# Sophorose

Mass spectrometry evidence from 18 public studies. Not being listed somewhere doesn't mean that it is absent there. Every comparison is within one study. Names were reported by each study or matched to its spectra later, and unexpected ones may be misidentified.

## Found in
  feces (Homo sapiens) [2 studies]
  blood plasma (Mus musculus) [2 studies]
  liver (Mus musculus) [2 studies]
  heart (Mus musculus) [2 studies]
  seedling shoots (Arabidopsis thaliana) [1 study]
  blood plasma (Bos taurus) [1 study]
  uterine fluid (Bos taurus) [1 study]
  whole body (Drosophila melanogaster) [1 study]
  head (Drosophila melanogaster) [1 study]
  cultured cells (Escherichia coli) [1 study]
  feces (Felis catus) [1 study]
  PC-3 cells (Homo sapiens) [1 study]
  pupa (Megachile rotundata) [1 study]
  blood serum (Mus musculus) [1 study]
  heart (Rattus norvegicus) [1 study]
  liver (Rattus norvegicus) [1 study]
  blood serum (Rattus norvegicus) [1 study]
  feces (Sus scrofa) [1 study]
  feces (Sus scrofa with Escherichia coli) [1 study]
  wine (Vitis vinifera) [1 study]

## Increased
  feces of healthy adult domestic shorthair cats; clindamycin with placebo (days 26-28) vs baseline: 9.3× (n=8)